# Pentraxin-related protein PTX3 (Ptx3), Mus musculus

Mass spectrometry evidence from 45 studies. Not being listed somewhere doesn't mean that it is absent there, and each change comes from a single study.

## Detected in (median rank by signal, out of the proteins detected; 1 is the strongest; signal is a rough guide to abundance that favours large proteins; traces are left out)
- cecal submucosal edema | #39 of 2100 (1 study)
- synovial fluid | #680 of 2000 (1 study)
- lung fibroblasts | #1500 of 7100 (1 study)
- ascites | #760 of 1500 (2 studies, 640 to 880)
- thoracic aorta | #1800 of 7900 (1 study)
- blood plasma | #920 of 1700 (2 studies, 560 to 1300)
- 3T3-L1 adipocytes | #1400 of 3000 (1 study)
- fibroblasts | #2900 of 7900 (1 study)
- calvarial osteoblasts | #2400 of 4800 (1 study)
- embryonic fibroblasts | #2900 of 6500 (11 studies, middle half 2300 to 3100)
- embryo head | #3200 of 7400 (1 study)
- tenocytes | #3000 of 6200 (1 study)
- NIH-3T3 cells | #3600 of 6800 (1 study)
- kidney | #4300 of 6800 (1 study)

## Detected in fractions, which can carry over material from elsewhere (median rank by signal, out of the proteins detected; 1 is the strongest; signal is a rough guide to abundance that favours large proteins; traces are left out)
- 3T3-J2 fibroblasts, culture medium | #100 of 1100 (1 study)
- astrocytes, culture medium | #290 of 3400 (1 study)
- bone marrow neutrophils, neutrophil extracellular traps (Mus musculus with SFTS virus) | #670 of 4200 (1 study)

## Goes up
- low-quality vs standard-quality feeder layer, medium at 6 h — conditioned medium of lethally irradiated mouse 3T3-J2 fibroblast feeder cells — 5.6× (n=3)
- Lactobacillus reuteri lysate vs untreated, day 2 of differentiation — 3T3-L1 adipocytes differentiated in culture — 4.7× (n=4)
- LPS (3 h) vs saline — aorta of C57BL/6J mice — 6.2× (n=3)
- LPS (4 h) vs saline — aorta of C57BL/6J mice — 7.2× (n=3)
- 12 days after Trypanosoma brucei brucei infection vs before infection, in haptoglobin-knockout mice — blood plasma of haptoglobin-knockout mice — quantified only in Hp-/-, infected (n=3)
- Adamts5 knockout vs wild type — embryonic cardiac outflow tract of mice — 3.8× (n=7)
- Fbn1 G234D/G234D homozygous mutant vs wild type — secretome of cultured mouse dermal fibroblasts — 2.2× (n=3)
- sepsis-associated acute kidney injury vs sepsis without kidney injury, both 24 h after LPS — kidney of adult male C57BL/6 mice — quantified only in SA-AKI (n=6)
- Ba-EVs (periodontitis model) vs control EVs — extracellular vesicles from mouse macrophage cultures — 3.3× (n=3)
- day 21 vs day 7 of osteogenic differentiation — matrix vesicles isolated from extracellular matrix of MC3T3-E1 mouse osteoblast cultures — 2.2× (n=3)
- cerulein-induced acute pancreatitis vs sham — pancreas of mice — quantified only in AP (n=6)
- Pkp2 conditional knockout vs control — right ventricle of mice — 1.9× (n=5)

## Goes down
- Acly shRNA knockdown vs control — mouse C3H10T1/2 cells — 2× (n=3)
- 200 nM halofuginone (5 h) vs untreated, in eIF2α S/S cells — mouse embryonic fibroblasts with wild-type eIF2α (S/S) — 2.4× (n=2)
- 200 nM halofuginone (5 h) vs untreated, in eIF2α A/A cells — mouse embryonic fibroblasts with non-phosphorylatable eIF2α (S51A, A/A) — 1.4× (n=2)
- medium from Atg7 knockout adipocytes vs medium from wild type adipocytes, both on high-fat diet — medium conditioned for 24 h by gonadal white adipose tissue adipocytes from high-fat-diet-fed mice — 10× (n=4)
- osmotic stress (sucrose 450 mosm/L, 24 h) vs control medium, both Bpgm knockdown — mouse embryonic fibroblast (MEF) cells — 2× (n=5)

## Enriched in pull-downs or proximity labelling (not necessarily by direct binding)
- C15-TurboID proximity labeling vs 802-TurboID control — streptavidin pull-downs from mouse cells expressing ectromelia virus C15 protein constructs — quantified only in Turbo-C15 (n=5)
- ATG7(2) pull-down vs empty vector pull-down — anti-FLAG pull-downs from Atg7 knockout mouse embryonic fibroblasts — quantified only in ATG7(2) bait (n=3)
- TurboID pull-down vs general negative control — TurboID streptavidin pull-downs from mouse embryonic fibroblast cells — 2.9× (n=5)

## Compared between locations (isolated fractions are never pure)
- nucleus vs whole cell input — mouse neural stem cells — 1.7× higher (n=4)
- nucleus vs cytosol — mouse neural stem cells — 1.5× higher (n=4)